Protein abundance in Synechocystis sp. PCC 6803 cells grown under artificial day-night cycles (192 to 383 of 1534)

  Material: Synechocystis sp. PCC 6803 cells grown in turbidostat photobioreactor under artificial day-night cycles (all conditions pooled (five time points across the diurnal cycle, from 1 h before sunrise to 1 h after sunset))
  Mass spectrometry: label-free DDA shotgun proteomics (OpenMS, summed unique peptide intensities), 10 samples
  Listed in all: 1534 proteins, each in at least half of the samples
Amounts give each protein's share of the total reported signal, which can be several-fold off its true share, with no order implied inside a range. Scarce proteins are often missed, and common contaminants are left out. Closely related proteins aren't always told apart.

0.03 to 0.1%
Gene or accession,Name
acsA,Acetyl-coenzyme A synthetase
argD,Acetylornithine aminotransferase
argH,Argininosuccinate lyase
argS,Arginine--tRNA ligase
argZ,Bifunctional arginine dihydrolase/ornithine cyclodeaminase ArgZ
aroA,3-phosphoshikimate 1-carboxyvinyltransferase
aroE,Shikimate dehydrogenase (NADP(+))
atpF2,ATP synthase subunit b'
bfrB,Bacterioferritin BfrB
ccmK3,Carboxysome shell protein CcmK3
ccmK4,Carboxysome shell protein CcmK4
chlI,Magnesium-chelatase subunit ChlI
chlP,Geranylgeranyl diphosphate reductase
clpB1,Chaperone protein ClpB 1
clpB2,Chaperone protein ClpB 2
cphA,Cyanophycin synthetase
cphB,Cyanophycinase
cysC,Probable adenylyl-sulfate kinase
cysK,Cysteine synthase
dapF,Diaminopimelate epimerase
ddl,D-alanine--D-alanine ligase
dnaK1,Chaperone protein dnaK1
dnaK3,Chaperone protein dnaK3
dnaN,Beta sliding clamp
dxs,1-deoxy-D-xylulose-5-phosphate synthase
fabF,3-oxoacyl-[acyl-carrier-protein] synthase 2
fabG,3-oxoacyl-[acyl-carrier-protein] reductase
fabI,Enoyl-[acyl-carrier-protein] reductase [NADH] FabI
ffh,Signal recognition particle protein
fmt,Methionyl-tRNA formyltransferase
folD,Bifunctional protein FolD
ftsH2,ATP-dependent zinc metalloprotease FtsH 2
ftsH3,ATP-dependent zinc metalloprotease FtsH 3
gatB,Aspartyl/glutamyl-tRNA(Asn/Gln) amidotransferase subunit B
glgA1,Glycogen synthase 1
glgP,Glycogen phosphorylase
glmS,Glutamine--fructose-6-phosphate aminotransferase [isomerizing]
glyS,Glycine--tRNA ligase beta subunit
gpmI,"2,3-bisphosphoglycerate-independent phosphoglycerate mutase"
gshB,Glutathione synthetase
guaA,GMP synthase [glutamine-hydrolyzing]
icd,Isocitrate dehydrogenase [NADP]
ileS,Isoleucine--tRNA ligase
ilvE,Probable branched-chain-amino-acid aminotransferase
infC,Translation initiation factor IF-3
ispG,4-hydroxy-3-methylbut-2-en-1-yl diphosphate synthase (ferredoxin)
kaiC3,Circadian clock protein KaiC3
katG,Catalase-peroxidase
lepA,Elongation factor 4
leuA,2-isopropylmalate synthase
leuB,3-isopropylmalate dehydrogenase
mdh,Malate dehydrogenase
metH,Methionine synthase
mutM,Formamidopyrimidine-DNA glycosylase
nadB,L-aspartate oxidase
ndhH,NAD(P)H-quinone oxidoreductase subunit H
ndhI,NAD(P)H-quinone oxidoreductase subunit I
ndhO,NAD(P)H-quinone oxidoreductase subunit O
nusG,Transcription termination/antitermination protein NusG
pepA,Probable cytosol aminopeptidase
petF,Ferredoxin-1
petJ,Cytochrome c6
phaB,Acetoacetyl-CoA reductase
phaP,Phasin PhaP
phrA,Deoxyribodipyrimidine photo-lyase
por,Light-dependent protochlorophyllide reductase
ppc,Phosphoenolpyruvate carboxylase
prfA,Peptide chain release factor 1
proS,Proline--tRNA ligase
prs,Ribose-phosphate pyrophosphokinase
psaL,Photosystem I reaction center subunit XI
psbE,Cytochrome b559 subunit alpha
purB,Adenylosuccinate lyase
purC,Phosphoribosylaminoimidazole-succinocarboxamide synthase
purL,Phosphoribosylformylglycinamidine synthase subunit PurL
pyk2,Pyruvate kinase 2
pyrE,Orotate phosphoribosyltransferase
pyrG,CTP synthase
pyrH,Uridylate kinase
recA,Protein RecA
rne,Ribonuclease E
rplB,Large ribosomal subunit protein uL2
rplD,Large ribosomal subunit protein uL4
rplK,Large ribosomal subunit protein uL11
rplP,Large ribosomal subunit protein uL16
rpoZ,DNA-directed RNA polymerase subunit omega
rps1b,Small ribosomal subunit protein bS1B
rpsI,Small ribosomal subunit protein uS9
rpsJ,Small ribosomal subunit protein uS10
rpsK,Small ribosomal subunit protein uS11
rpsL,Small ribosomal subunit protein uS12
rpsR,Small ribosomal subunit protein bS18
rpsU,Small ribosomal subunit protein bS21
secA,Protein translocase subunit SecA
serS,Serine--tRNA ligase
sll0006,
sll0041,Putative methyl-accepting chemotaxis protein sll0041
sll0051,Sll0051 protein
sll0172,Sll0172 protein
sll0173,Virginiamycin B lyase
sll0185,Sll0185 protein
sll0224,Sll0224 protein
sll0236,Sll0236 protein
sll0245,
sll0314,Sll0314 protein
sll0320,
sll0422,Isoaspartyl peptidase/L-asparaginase
sll0518,Sll0518 protein
sll0680,
sll0781,Sll0781 protein
sll0934,
sll1021,Flotillin family inner membrane protein sll1021
sll1033,Sll1033 protein
sll1212,
sll1218,
sll1380,Sll1380 protein
sll1526,Uncharacterized protein sll1526
sll1528,Sll1528 protein
sll1533,
sll1545,
sll1641,
sll1663,Sll1663 protein
sll1665,Sll1665 protein
sll1688,
sll1735,Uncharacterized protein sll1735
sll1771,Sll1771 protein
sll1784,Sll1784 protein
sll1835,Sll1835 protein
sll1927,ABC transporter
sll1961,Sll1961 protein
slr0013,Slr0013 protein
slr0038,Slr0038 protein
slr0049,Carboxyaminopropylagmatine dehydrogenase
slr0058,Slr0058 protein
slr0193,RNA-binding protein
slr0322,histidine kinase
slr0374,Uncharacterized AAA domain-containing protein ycf46
slr0435,
slr0453,Probable phosphoketolase
slr0537,Uncharacterized sugar kinase slr0537
slr0606,Slr0606 protein
slr0657,
slr0670,Slr0670 protein
slr0708,Slr0708 protein
slr0721,
slr0898,
slr0907,Slr0907 protein
slr0909,Slr0909 protein
slr0947,Probable transcriptional regulator ycf27
slr1034,Thylakoid-associated single-stranded DNA-binding protein slr1034
slr1055,
slr1103,Slr1103 protein
slr1233,
slr1274,
slr1275,Slr1275 protein
slr1276,Slr1276 protein
slr1277,
slr1299,UDP-glucose 6-dehydrogenase
slr1322,Metalloprotease slr1322
slr1342,Slr1342 protein
slr1600,Slr1600 protein
slr1609,Long-chain-fatty-acid CoA ligase
slr1619,Slr1619 protein
slr1624,Slr1624 protein
slr1658,Slr1658 protein
slr1666,
slr1744,
slr1761,
slr1841,Slr1841 protein
slr1847,Nucleoid-associated protein slr1847
slr1854,Slr1854 protein
slr1859,Anti-sigma factor antagonist
slr1897,
slr1934,
slr2005,Slr2005 protein
slr2019,ABC transporter
slr2024,CheY subfamily
slr2070,Slr2070 protein
ssl2245,Ssl2245 protein
ssl2296,Putative pterin-4-alpha-carbinolamine dehydratase
ssl2874,Putative regulatory protein ssl2874
ssl3364,Ssl3364 protein
ssr1528,Ssr1528 protein
thiC,Phosphomethylpyrimidine synthase
thiE,Thiamine-phosphate synthase
thrS,Threonine--tRNA ligase
tpiA,Triosephosphate isomerase
trpA,Tryptophan synthase alpha chain
upp,Uracil phosphoribosyltransferase
valS,Valine--tRNA ligase
ycf48,Photosystem II assembly lipoprotein Ycf48
zwf,Glucose-6-phosphate 1-dehydrogenase